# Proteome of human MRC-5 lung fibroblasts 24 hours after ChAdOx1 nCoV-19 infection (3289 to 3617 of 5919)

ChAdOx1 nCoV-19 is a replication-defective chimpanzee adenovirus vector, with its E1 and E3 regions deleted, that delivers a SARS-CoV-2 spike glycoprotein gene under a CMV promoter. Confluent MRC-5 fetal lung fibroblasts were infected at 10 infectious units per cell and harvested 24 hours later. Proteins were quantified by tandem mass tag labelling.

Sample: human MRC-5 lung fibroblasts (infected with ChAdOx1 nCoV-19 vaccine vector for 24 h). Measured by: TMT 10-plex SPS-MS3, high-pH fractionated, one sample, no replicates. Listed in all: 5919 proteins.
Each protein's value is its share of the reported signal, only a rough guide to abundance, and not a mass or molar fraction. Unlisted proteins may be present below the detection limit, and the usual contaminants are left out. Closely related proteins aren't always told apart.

3289. TRAPPC5 Trafficking protein particle complex subunit 5 [Q8IUR0]	55 ppm
3290. SDC3 Syndecan-3 [O75056]	55 ppm
3291. GCDH Glutaryl-CoA dehydrogenase, mitochondrial [Q92947]	55 ppm
3292. HEG1 Protein HEG homolog 1 [Q9ULI3]	55 ppm
3293. TWSG1 Twisted gastrulation protein homolog 1 [Q9GZX9]	55 ppm
3294. SELENOS Selenoprotein S [Q9BQE4]	55 ppm
3295. IGFBP4 Insulin-like growth factor-binding protein 4 [P22692]	55 ppm
3296. AP1S1 AP-1 complex subunit sigma-1A [P61966]	55 ppm
3297. ISOC1 Isochorismatase domain-containing protein 1 [Q96CN7]	55 ppm
3298. ITGA4 Integrin alpha-4 [P13612]	55 ppm
3299. FDX1 Adrenodoxin, mitochondrial [P10109]	55 ppm
3300. TNFRSF10B Tumor necrosis factor receptor superfamily member 10B [O14763]	55 ppm
3301. CHMP3 Charged multivesicular body protein 3 [Q9Y3E7]	55 ppm
3302. HYCC1 Hyccin [Q9BYI3]	55 ppm
3303. VPS51 Vacuolar protein sorting-associated protein 51 homolog [Q9UID3]	55 ppm
3304. GLYR1 Cytokine-like nuclear factor N-PAC [Q49A26]	55 ppm
3305. WBP2 WW domain-binding protein 2 [Q969T9]	55 ppm
3306. NGLY1 Peptide-N(4)-(N-acetyl-beta-glucosaminyl)asparagine amidase [Q96IV0]	55 ppm
3307. ALAD Delta-aminolevulinic acid dehydratase [P13716]	55 ppm
3308. SURF6 Surfeit locus protein 6 [O75683]	55 ppm
3309. MACO1 Macoilin [Q8N5G2]	55 ppm
3310. CDKAL1 Threonylcarbamoyladenosine tRNA methylthiotransferase [Q5VV42]	55 ppm
3311. THUMPD3 tRNA (guanine(6)-N(2))-methyltransferase THUMP3 [Q9BV44]	55 ppm
3312. CPSF3 Cleavage and polyadenylation specificity factor subunit 3 [Q9UKF6]	55 ppm
3313. PNPO Pyridoxine-5'-phosphate oxidase [Q9NVS9]	55 ppm
3314. PPP1R10 Serine/threonine-protein phosphatase 1 regulatory subunit 10 [Q96QC0]	55 ppm
3315. DAD1 Dolichyl-diphosphooligosaccharide--protein glycosyltransferase subunit DAD1 [P61803]	55 ppm
3316. MADD MAP kinase-activating death domain protein [Q8WXG6]	54 ppm
3317. STAT5B Signal transducer and activator of transcription 5B [P51692]	54 ppm
3318. DAGLB Diacylglycerol lipase-beta [Q8NCG7]	54 ppm
3319. NADK2 NAD kinase 2, mitochondrial [Q4G0N4]	54 ppm
3320. GM2A Ganglioside GM2 activator [P17900]	54 ppm
3321. GSTM4 Glutathione S-transferase Mu 4 [Q03013]	54 ppm
3322. TTC38 Tetratricopeptide repeat protein 38 [Q5R3I4]	54 ppm
3323. COMMD9 COMM domain-containing protein 9 [Q9P000]	54 ppm
3324. TRRAP Transformation/transcription domain-associated protein [Q9Y4A5]	54 ppm
3325. OTUD4 OTU domain-containing protein 4 [Q01804]	54 ppm
3326. IPO13 Importin-13 [O94829]	54 ppm
3327. PARP9 Protein mono-ADP-ribosyltransferase PARP9 [Q8IXQ6]	54 ppm
3328. TJAP1 Tight junction-associated protein 1 [Q5JTD0]	54 ppm
3329. SMAP2 Stromal membrane-associated protein 2 [Q8WU79]	54 ppm
3330. PSMG1 Proteasome assembly chaperone 1 [O95456]	54 ppm
3331. GXYLT1 Glucoside xylosyltransferase 1 [Q4G148]	54 ppm
3332. SAR1B Small COPII coat GTPase SAR1B [Q9Y6B6]	54 ppm
3333. SPRYD4 SPRY domain-containing protein 4 [Q8WW59]	54 ppm
3334. PMVK Phosphomevalonate kinase [Q15126]	54 ppm
3335. EXOSC6 Exosome complex component MTR3 [Q5RKV6]	54 ppm
3336. DCP1A mRNA-decapping enzyme 1A [Q9NPI6]	54 ppm
3337. CORO1A Coronin-1A [P31146]	54 ppm
3338. MYADM Myeloid-associated differentiation marker [Q96S97]	54 ppm
3339. RBBP9 Serine hydrolase RBBP9 [O75884]	54 ppm
3340. COMMD5 COMM domain-containing protein 5 [Q9GZQ3]	54 ppm
3341. ROBO1 Roundabout homolog 1 [Q9Y6N7]	54 ppm
3342. LCLAT1 Lysocardiolipin acyltransferase 1 [Q6UWP7]	54 ppm
3343. GRK2 Beta-adrenergic receptor kinase 1 [P25098]	54 ppm
3344. SUMO2 Small ubiquitin-related modifier 2 [P61956]	54 ppm
3345. PPP3CB Serine/threonine-protein phosphatase 2B catalytic subunit beta isoform [P16298]	54 ppm
3346. MAPK14 Mitogen-activated protein kinase 14 [Q16539]	54 ppm
3347. SYNE2 Nesprin-2 [Q8WXH0]	54 ppm
3348. NADSYN1 Glutamine-dependent NAD(+) synthetase [Q6IA69]	54 ppm
3349. ANKZF1 tRNA endonuclease ANKZF1 [Q9H8Y5]	54 ppm
3350. SLC29A1 Equilibrative nucleoside transporter 1 [Q99808]	53 ppm
3351. ERI1 3'-5' exoribonuclease 1 [Q8IV48]	53 ppm
3352. IVNS1ABP Influenza virus NS1A-binding protein [Q9Y6Y0]	53 ppm
3353. RAB22A Ras-related protein Rab-22A [Q9UL26]	53 ppm
3354. DPM3 Dolichol-phosphate mannosyltransferase subunit 3 [Q9P2X0]	53 ppm
3355. DUSP12 Dual specificity protein phosphatase 12 [Q9UNI6]	53 ppm
3356. UPP1 Uridine phosphorylase 1 [Q16831]	53 ppm
3357. CUEDC2 CUE domain-containing protein 2 [Q9H467]	53 ppm
3358. TRAFD1 TRAF-type zinc finger domain-containing protein 1 [O14545]	53 ppm
3359. DSP Desmoplakin [P15924]	53 ppm
3360. TBCK TBC domain-containing protein kinase-like protein [Q8TEA7]	53 ppm
3361. KCTD10 BTB/POZ domain-containing adapter for CUL3-mediated RhoA degradation protein 3 [Q9H3F6]	53 ppm
3362. POLR1A DNA-directed RNA polymerase I subunit RPA1 [O95602]	53 ppm
3363. MSTO1 Protein misato homolog 1 [Q9BUK6]	53 ppm
3364. SLC12A7 Solute carrier family 12 member 7 [Q9Y666]	53 ppm
3365. MAP1LC3A Microtubule-associated protein 1 light chain 3 alpha [Q9H492]	53 ppm
3366. PIH1D1 PIH1 domain-containing protein 1 [Q9NWS0]	53 ppm
3367. DCXR L-xylulose reductase [Q7Z4W1]	53 ppm
3368. LAMA5 Laminin subunit alpha-5 [O15230]	53 ppm
3369. NOL11 Nucleolar protein 11 [Q9H8H0]	53 ppm
3370. RGS20 Regulator of G-protein signaling 20 [O76081]	53 ppm
3371. CTPS2 CTP synthase 2 [Q9NRF8]	53 ppm
3372. PPP2R2D Serine/threonine-protein phosphatase 2A 55 kDa regulatory subunit B delta isoform [Q66LE6]	53 ppm
3373. RBM3 RNA-binding protein 3 [P98179]	53 ppm
3374. RBM42 RNA-binding protein 42 [Q9BTD8]	53 ppm
3375. TMED3 Transmembrane emp24 domain-containing protein 3 [Q9Y3Q3]	53 ppm
3376. OPHN1 Oligophrenin-1 [O60890]	53 ppm
3377. WIPF1 WAS/WASL-interacting protein family member 1 [O43516]	53 ppm
3378. DHRS1 Dehydrogenase/reductase SDR family member 1 [Q96LJ7]	53 ppm
3379. PRAF2 PRA1 family protein 2 [O60831]	53 ppm
3380. MTMR9 Myotubularin-related protein 9 [Q96QG7]	53 ppm
3381. PPWD1 Peptidylprolyl isomerase domain and WD repeat-containing protein 1 [Q96BP3]	53 ppm
3382. PHLDA3 Pleckstrin homology-like domain family A member 3 [Q9Y5J5]	52 ppm
3383. VTI1A Vesicle transport through interaction with t-SNAREs homolog 1A [Q96AJ9]	52 ppm
3384. NDUFA8 NADH dehydrogenase [ubiquinone] 1 alpha subcomplex subunit 8 [P51970]	52 ppm
3385. HLA-C HLA class I histocompatibility antigen, C alpha chain [P10321]	52 ppm
3386. SEPTIN8 Septin-8 [Q92599]	52 ppm
3387. MRPL46 Large ribosomal subunit protein mL46 [Q9H2W6]	52 ppm
3388. STX5 Syntaxin-5 [Q13190]	52 ppm
3389. CDS2 Phosphatidate cytidylyltransferase 2 [O95674]	52 ppm
3390. BGN Biglycan [P21810]	52 ppm
3391. WWTR1 WW domain-containing transcription regulator protein 1 [Q9GZV5]	52 ppm
3392. UNC119B Protein unc-119 homolog B [A6NIH7]	52 ppm
3393. STXBP2 Syntaxin-binding protein 2 [Q15833]	52 ppm
3394. HPS5 BLOC-2 complex member HPS5 [Q9UPZ3]	52 ppm
3395. NRBP2 Nuclear receptor-binding protein 2 [Q9NSY0]	52 ppm
3396. RNGTT mRNA-capping enzyme [O60942]	52 ppm
3397. AP5Z1 AP-5 complex subunit zeta-1 [O43299]	52 ppm
3398. MOCS3 Adenylyltransferase and sulfurtransferase MOCS3 [O95396]	52 ppm
3399. SLC20A1 Sodium-dependent phosphate transporter 1 [Q8WUM9]	52 ppm
3400. NDUFA3 NADH dehydrogenase [ubiquinone] 1 alpha subcomplex subunit 3 [O95167]	52 ppm
3401. TNPO2 Transportin-2 [O14787]	52 ppm
3402. INTS13 Integrator complex subunit 13 [Q9NVM9]	52 ppm
3403. TMEM126A Transmembrane protein 126A [Q9H061]	52 ppm
3404. PPP2R5C Serine/threonine-protein phosphatase 2A 56 kDa regulatory subunit gamma isoform [Q13362]	51 ppm
3405. NFAT5 Nuclear factor of activated T-cells 5 [O94916]	51 ppm
3406. MICOS13 MICOS complex subunit MIC13 [Q5XKP0]	51 ppm
3407. MRPL58 Large ribosomal subunit protein mL62 [Q14197]	51 ppm
3408. RHOC Rho-related GTP-binding protein RhoC [P08134]	51 ppm
3409. EXOSC9 Exosome complex component RRP45 [Q06265]	51 ppm
3410. CCT6B T-complex protein 1 subunit zeta-2 [Q92526]	51 ppm
3411. MRPL11 Large ribosomal subunit protein uL11m [Q9Y3B7]	51 ppm
3412. PPP2R5A Serine/threonine-protein phosphatase 2A 56 kDa regulatory subunit alpha isoform [Q15172]	51 ppm
3413. POLR2G DNA-directed RNA polymerase II subunit RPB7 [P62487]	51 ppm
3414. PSPH Phosphoserine phosphatase [P78330]	51 ppm
3415. ETNK1 Ethanolamine kinase 1 [Q9HBU6]	51 ppm
3416. CDR2L Cerebellar degeneration-related protein 2-like [Q86X02]	51 ppm
3417. LTV1 Protein LTV1 homolog [Q96GA3]	51 ppm
3418. PIR Pirin [O00625]	51 ppm
3419. PSMF1 Proteasome inhibitor PI31 subunit [Q92530]	51 ppm
3420. POLB DNA polymerase beta [P06746]	51 ppm
3421. TGFBRAP1 Transforming growth factor-beta receptor-associated protein 1 [Q8WUH2]	51 ppm
3422. KLC4 Kinesin light chain 4 [Q9NSK0]	51 ppm
3423. CALHM5 Calcium homeostasis modulator protein 5 [Q8N5C1]	51 ppm
3424. SEPHS1 Selenide, water dikinase 1 [P49903]	51 ppm
3425. FHIP2B FHF complex subunit HOOK-interacting protein 2B [Q86V87]	51 ppm
3426. IFT20 Intraflagellar transport protein 20 homolog [Q8IY31]	51 ppm
3427. SF3B5 Splicing factor 3B subunit 5 [Q9BWJ5]	51 ppm
3428. DNAJB9 DnaJ homolog subfamily B member 9 [Q9UBS3]	51 ppm
3429. NOP14 Nucleolar protein 14 [P78316]	51 ppm
3430. MRPS6 Small ribosomal subunit protein bS6m [P82932]	51 ppm
3431. GCC1 GRIP and coiled-coil domain-containing protein 1 [Q96CN9]	51 ppm
3432. HNMT Histamine N-methyltransferase [P50135]	51 ppm
3433. TGFBR2 TGF-beta receptor type-2 [P37173]	51 ppm
3434. RANBP9 Ran-binding protein 9 [Q96S59]	51 ppm
3435. TMED1 Transmembrane emp24 domain-containing protein 1 [Q13445]	51 ppm
3436. C19orf25 UPF0449 protein C19orf25 [Q9UFG5]	51 ppm
3437. TIMP3 Metalloproteinase inhibitor 3 [P35625]	51 ppm
3438. UBAP1 Ubiquitin-associated protein 1 [Q9NZ09]	51 ppm
3439. RAB24 Ras-related protein Rab-24 [Q969Q5]	50 ppm
3440. INTS4 Integrator complex subunit 4 [Q96HW7]	50 ppm
3441. SF3B4 Splicing factor 3B subunit 4 [Q15427]	50 ppm
3442. CCM2 Cerebral cavernous malformations 2 protein [Q9BSQ5]	50 ppm
3443. PHC2 Polyhomeotic-like protein 2 [Q8IXK0]	50 ppm
3444. DGAT1 Diacylglycerol O-acyltransferase 1 [O75907]	50 ppm
3445. SNRNP27 U4/U6.U5 small nuclear ribonucleoprotein 27 kDa protein [Q8WVK2]	50 ppm
3446. GABARAP Gamma-aminobutyric acid receptor-associated protein [O95166]	50 ppm
3447. TIMM9 Mitochondrial import inner membrane translocase subunit Tim9 [Q9Y5J7]	50 ppm
3448. GMPR GMP reductase 1 [P36959]	50 ppm
3449. INPP5K Inositol polyphosphate 5-phosphatase K [Q9BT40]	50 ppm
3450. GOLM1 Golgi membrane protein 1 [Q8NBJ4]	50 ppm
3451. MTHFR Methylenetetrahydrofolate reductase (NADPH) [P42898]	50 ppm
3452. IREB2 Iron-responsive element-binding protein 2 [P48200]	50 ppm
3453. TMEM33 Transmembrane protein 33 [P57088]	50 ppm
3454. ABHD12 Lysophosphatidylserine lipase ABHD12 [Q8N2K0]	50 ppm
3455. NDUFB7 NADH dehydrogenase [ubiquinone] 1 beta subcomplex subunit 7 [P17568]	50 ppm
3456. FAM120C Constitutive coactivator of PPAR-gamma-like protein 2 [Q9NX05]	50 ppm
3457. ADAM17 Disintegrin and metalloproteinase domain-containing protein 17 [P78536]	50 ppm
3458. KCTD5 BTB/POZ domain-containing protein KCTD5 [Q9NXV2]	50 ppm
3459. WASHC3 WASH complex subunit 3 [Q9Y3C0]	50 ppm
3460. THOC1 THO complex subunit 1 [Q96FV9]	50 ppm
3461. RBM5 RNA-binding protein 5 [P52756]	50 ppm
3462. UNC119 Protein unc-119 homolog A [Q13432]	50 ppm
3463. DNAJC19 Mitochondrial import inner membrane translocase subunit TIM14 [Q96DA6]	50 ppm
3464. NDUFB10 NADH dehydrogenase [ubiquinone] 1 beta subcomplex subunit 10 [O96000]	50 ppm
3465. DHRS7B Dehydrogenase/reductase SDR family member 7B [Q6IAN0]	50 ppm
3466. MMP2 72 kDa type IV collagenase [P08253]	50 ppm
3467. PXK PX domain-containing protein kinase-like protein [Q7Z7A4]	50 ppm
3468. GREM1 Gremlin-1 [O60565]	50 ppm
3469. PCBD1 Pterin-4-alpha-carbinolamine dehydratase [P61457]	50 ppm
3470. PGGT1B Geranylgeranyl transferase type-1 subunit beta [P53609]	50 ppm
3471. ENDOG Endonuclease G, mitochondrial [Q14249]	50 ppm
3472. SPIRE1 Protein spire homolog 1 [Q08AE8]	50 ppm
3473. YARS2 Tyrosine--tRNA ligase, mitochondrial [Q9Y2Z4]	50 ppm
3474. HTATIP2 Protein HTATIP2 [Q9BUP3]	50 ppm
3475. FMR1 Fragile X messenger ribonucleoprotein 1 [Q06787]	50 ppm
3476. HS2ST1 Heparan sulfate 2-O-sulfotransferase 1 [Q7LGA3]	50 ppm
3477. MCM3AP Germinal-center associated nuclear protein [O60318]	50 ppm
3478. COPS7B COP9 signalosome complex subunit 7b [Q9H9Q2]	50 ppm
3479. ADH1B All-trans-retinol dehydrogenase [NAD(+)] ADH1B [P00325]	50 ppm
3480. CASP7 Caspase-7 [P55210]	50 ppm
3481. MEPCE 7SK snRNA methylphosphate capping enzyme [Q7L2J0]	50 ppm
3482. CALB2 Calretinin [P22676]	50 ppm
3483. TNFRSF10D Tumor necrosis factor receptor superfamily member 10D [Q9UBN6]	50 ppm
3484. ACOT8 Acyl-coenzyme A thioesterase 8 [O14734]	49 ppm
3485. PRKAR2B cAMP-dependent protein kinase type II-beta regulatory subunit [P31323]	49 ppm
3486. NCS1 Neuronal calcium sensor 1 [P62166]	49 ppm
3487. STX2 Syntaxin-2 [P32856]	49 ppm
3488. HLCS Biotin--protein ligase [P50747]	49 ppm
3489. MTMR14 Phosphatidylinositol-3,5-bisphosphate 3-phosphatase MTMR14 [Q8NCE2]	49 ppm
3490. FBXW8 F-box/WD repeat-containing protein 8 [Q8N3Y1]	49 ppm
3491. CSGALNACT2 Chondroitin sulfate N-acetylgalactosaminyltransferase 2 [Q8N6G5]	49 ppm
3492. PRKAB2 5'-AMP-activated protein kinase subunit beta-2 [O43741]	49 ppm
3493. TOMM22 Mitochondrial import receptor subunit TOM22 homolog [Q9NS69]	49 ppm
3494. COA6 Cytochrome c oxidase assembly factor 6 homolog [Q5JTJ3]	49 ppm
3495. CRMP1 Dihydropyrimidinase-related protein 1 [Q14194]	49 ppm
3496. ZMYND8 MYND-type zinc finger-containing chromatin reader ZMYND8 [Q9ULU4]	49 ppm
3497. MAX Protein max [P61244]	49 ppm
3498. CPA4 Carboxypeptidase A4 [Q9UI42]	49 ppm
3499. LIMS2 LIM and senescent cell antigen-like-containing domain protein 2 [Q7Z4I7]	49 ppm
3500. WDR18 WD repeat-containing protein 18 [Q9BV38]	49 ppm
3501. WDR75 WD repeat-containing protein 75 [Q8IWA0]	49 ppm
3502. PHKA2 Phosphorylase b kinase regulatory subunit alpha, liver isoform [P46019]	49 ppm
3503. EXOC6 Exocyst complex component 6 [Q8TAG9]	49 ppm
3504. SLC7A2 Cationic amino acid transporter 2 [P52569]	49 ppm
3505. GALK2 N-acetylgalactosamine kinase [Q01415]	49 ppm
3506. PLCH1 1-phosphatidylinositol 4,5-bisphosphate phosphodiesterase eta-1 [Q4KWH8]	49 ppm
3507. AP4B1 AP-4 complex subunit beta-1 [Q9Y6B7]	49 ppm
3508. BOLA3 BolA-like protein 3 [Q53S33]	49 ppm
3509. LAMTOR2 Ragulator complex protein LAMTOR2 [Q9Y2Q5]	49 ppm
3510. CEP131 Centrosomal protein of 131 kDa [Q9UPN4]	49 ppm
3511. DTNBP1 Dysbindin [Q96EV8]	48 ppm
3512. ADISSP Adipose-secreted signaling protein [Q9GZN8]	48 ppm
3513. ZNRD2 Protein ZNRD2 [O60232]	48 ppm
3514. BCL9L B-cell CLL/lymphoma 9-like protein [Q86UU0]	48 ppm
3515. TRAPPC6B Trafficking protein particle complex subunit 6B [Q86SZ2]	48 ppm
3516. Mgu Uroporphyrinogen-III synthase [P10746]	48 ppm
3517. SLC39A7 Zinc transporter SLC39A7 [Q92504]	48 ppm
3518. NDUFB8 NADH dehydrogenase [ubiquinone] 1 beta subcomplex subunit 8, mitochondrial [O95169]	48 ppm
3519. URI1 Unconventional prefoldin RPB5 interactor 1 [O94763]	48 ppm
3520. ASAP3 Arf-GAP with SH3 domain, ANK repeat and PH domain-containing protein 3 [Q8TDY4]	48 ppm
3521. TPRN Taperin [Q4KMQ1]	48 ppm
3522. BECN1 Beclin-1 [Q14457]	48 ppm
3523. YIF1B Protein YIF1B [Q5BJH7]	48 ppm
3524. ANKRD50 Ankyrin repeat domain-containing protein 50 [Q9ULJ7]	48 ppm
3525. OSBPL2 Oxysterol-binding protein-related protein 2 [Q9H1P3]	48 ppm
3526. PLPP3 Phospholipid phosphatase 3 [O14495]	48 ppm
3527. LYPLAL1 Lysophospholipase-like protein 1 [Q5VWZ2]	48 ppm
3528. MMGT1 ER membrane protein complex subunit 5 [Q8N4V1]	48 ppm
3529. LTBP4 Latent-transforming growth factor beta-binding protein 4 [Q8N2S1]	48 ppm
3530. MOB2 MOB kinase activator 2 [Q70IA6]	48 ppm
3531. ATP5F1E ATP synthase F(1) complex subunit epsilon, mitochondrial [P56381]	48 ppm
3532. BCKDHB 2-oxoisovalerate dehydrogenase subunit beta, mitochondrial [P21953]	48 ppm
3533. CDKN1A Cyclin-dependent kinase inhibitor 1 [P38936]	48 ppm
3534. NFU1 NFU1 iron-sulfur cluster scaffold homolog, mitochondrial [Q9UMS0]	48 ppm
3535. UBE2R2 Ubiquitin-conjugating enzyme E2 R2 [Q712K3]	48 ppm
3536. MID1 E3 ubiquitin-protein ligase Midline-1 [O15344]	48 ppm
3537. DBR1 Lariat debranching enzyme [Q9UK59]	48 ppm
3538. GPN1 GPN-loop GTPase 1 [Q9HCN4]	48 ppm
3539. DCTN5 Dynactin subunit 5 [Q9BTE1]	48 ppm
3540. UCKL1 Uridine-cytidine kinase-like 1 [Q9NWZ5]	48 ppm
3541. SMIM12 Small integral membrane protein 12 [Q96EX1]	48 ppm
3542. DAP Death-associated protein 1 [P51397]	48 ppm
3543. SLC7A5 Large neutral amino acids transporter small subunit 1 [Q01650]	48 ppm
3544. PTTG1IP Pituitary tumor-transforming gene 1 protein-interacting protein [P53801]	48 ppm
3545. NUDT3 Diphosphoinositol polyphosphate phosphohydrolase 1 [O95989]	48 ppm
3546. SMAD4 Mothers against decapentaplegic homolog 4 [Q13485]	47 ppm
3547. RBM15B Putative RNA-binding protein 15B [Q8NDT2]	47 ppm
3548. PDP1 [Pyruvate dehydrogenase [acetyl-transferring]]-phosphatase 1, mitochondrial [Q9P0J1]	47 ppm
3549. RIOX2 Ribosomal oxygenase 2 [Q8IUF8]	47 ppm
3550. SLC1A4 Neutral amino acid transporter A [P43007]	47 ppm
3551. BAZ1A Bromodomain adjacent to zinc finger domain protein 1A [Q9NRL2]	47 ppm
3552. TIA1 Cytotoxic granule associated RNA binding protein TIA1 [P31483]	47 ppm
3553. TRIM38 E3 ubiquitin-protein ligase TRIM38 [O00635]	47 ppm
3554. MTMR10 Myotubularin-related protein 10 [Q9NXD2]	47 ppm
3555. MPC2 Mitochondrial pyruvate carrier 2 [O95563]	47 ppm
3556. THOC7 THO complex subunit 7 [Q6I9Y2]	47 ppm
3557. PGAM5 Serine/threonine-protein phosphatase PGAM5, mitochondrial [Q96HS1]	47 ppm
3558. BRD8 Bromodomain-containing protein 8 [Q9H0E9]	47 ppm
3559. IKBKE Inhibitor of nuclear factor kappa-B kinase subunit epsilon [Q14164]	47 ppm
3560. SPATA20 Spermatogenesis-associated protein 20 [Q8TB22]	47 ppm
3561. RMDN2 Regulator of microtubule dynamics protein 2 [Q96LZ7]	47 ppm
3562. FBXW11 F-box/WD repeat-containing protein 11 [Q9UKB1]	47 ppm
3563. DCAF1 DDB1- and CUL4-associated factor 1 [Q9Y4B6]	47 ppm
3564. UTP6 U3 small nucleolar RNA-associated protein 6 homolog [Q9NYH9]	47 ppm
3565. NDUFB6 NADH dehydrogenase [ubiquinone] 1 beta subcomplex subunit 6 [O95139]	47 ppm
3566. MAIP1 m-AAA protease-interacting protein 1, mitochondrial [Q8WWC4]	47 ppm
3567. PPP4R2 Serine/threonine-protein phosphatase 4 regulatory subunit 2 [Q9NY27]	47 ppm
3568. NUBP2 Cytosolic Fe-S cluster assembly factor NUBP2 [Q9Y5Y2]	47 ppm
3569. RGS19 Regulator of G-protein signaling 19 [P49795]	47 ppm
3570. YTHDF1 YTH domain-containing family protein 1 [Q9BYJ9]	47 ppm
3571. TTC4 Tetratricopeptide repeat protein 4 [O95801]	47 ppm
3572. ZER1 Protein zer-1 homolog [Q7Z7L7]	47 ppm
3573. PNMA2 Paraneoplastic antigen Ma2 [Q9UL42]	47 ppm
3574. TRIM33 E3 ubiquitin-protein ligase TRIM33 [Q9UPN9]	47 ppm
3575. MRPL53 Large ribosomal subunit protein mL53 [Q96EL3]	47 ppm
3576. GTF3C4 General transcription factor 3C polypeptide 4 [Q9UKN8]	47 ppm
3577. LAMP2 Lysosome-associated membrane glycoprotein 2 [P13473]	46 ppm
3578. SMNDC1 Survival of motor neuron-related-splicing factor 30 [O75940]	46 ppm
3579. PIAS1 E3 SUMO-protein ligase PIAS1 [O75925]	46 ppm
3580. FN3K Fructosamine-3-kinase [Q9H479]	46 ppm
3581. ATG12 Ubiquitin-like protein ATG12 [O94817]	46 ppm
3582. TRAPPC4 Trafficking protein particle complex subunit 4 [Q9Y296]	46 ppm
3583. BIRC2 Baculoviral IAP repeat-containing protein 2 [Q13490]	46 ppm
3584. CARNMT1 Carnosine N-methyltransferase [Q8N4J0]	46 ppm
3585. HSDL1 Inactive hydroxysteroid dehydrogenase-like protein 1 [Q3SXM5]	46 ppm
3586. MTFR1L Mitochondrial fission regulator 1-like [Q9H019]	46 ppm
3587. SPTBN4 Spectrin beta chain, non-erythrocytic 4 [Q9H254]	46 ppm
3588. ANKIB1 Ankyrin repeat and IBR domain-containing protein 1 [Q9P2G1]	46 ppm
3589. MRPL41 Large ribosomal subunit protein mL41 [Q8IXM3]	46 ppm
3590. UBA52 Ubiquitin-ribosomal protein eL40 fusion protein [P62987]	46 ppm
3591. NCOR1 Nuclear receptor corepressor 1 [O75376]	46 ppm
3592. HDHD2 Haloacid dehalogenase-like hydrolase domain-containing protein 2 [Q9H0R4]	46 ppm
3593. NDST1 Bifunctional heparan sulfate N-deacetylase/N-sulfotransferase 1 [P52848]	46 ppm
3594. IFNG Interferon gamma [P01579]	46 ppm
3595. SESTD1 SEC14 domain and spectrin repeat-containing protein 1 [Q86VW0]	46 ppm
3596. MTX2 Metaxin-2 [O75431]	46 ppm
3597. SPPL2A Signal peptide peptidase-like 2A [Q8TCT8]	46 ppm
3598. DHX57 Putative ATP-dependent RNA helicase DHX57 [Q6P158]	46 ppm
3599. COMMD10 COMM domain-containing protein 10 [Q9Y6G5]	46 ppm
3600. NUDT15 Nucleotide triphosphate diphosphatase NUDT15 [Q9NV35]	46 ppm
3601. MTARC2 Mitochondrial amidoxime reducing component 2 [Q969Z3]	46 ppm
3602. IBTK Inhibitor of Bruton tyrosine kinase [Q9P2D0]	46 ppm
3603. C3orf38 Uncharacterized protein C3orf38 [Q5JPI3]	46 ppm
3604. NAT14 Probable N-acetyltransferase 14 [Q8WUY8]	46 ppm
3605. SREK1 Splicing regulatory glutamine/lysine-rich protein 1 [Q8WXA9]	46 ppm
3606. AKAP10 A-kinase anchor protein 10, mitochondrial [O43572]	46 ppm
3607. DGKB Diacylglycerol kinase beta [Q9Y6T7]	46 ppm
3608. TRIM2 Tripartite motif-containing protein 2 [Q9C040]	46 ppm
3609. DARS2 Aspartate--tRNA ligase, mitochondrial [Q6PI48]	46 ppm
3610. UBXN7 UBX domain-containing protein 7 [O94888]	46 ppm
3611. TNFSF4 Tumor necrosis factor ligand superfamily member 4 [P23510]	46 ppm
3612. DCP1B mRNA-decapping enzyme 1B [Q8IZD4]	46 ppm
3613. ANAPC7 Anaphase-promoting complex subunit 7 [Q9UJX3]	46 ppm
3614. SLC25A31 ADP/ATP translocase 4 [Q9H0C2]	46 ppm
3615. MAN1C1 Mannosyl-oligosaccharide 1,2-alpha-mannosidase IC [Q9NR34]	46 ppm
3616. LTBR Tumor necrosis factor receptor superfamily member 3 [P36941]	46 ppm
3617. SEC14L2 SEC14-like protein 2 [O76054]	46 ppm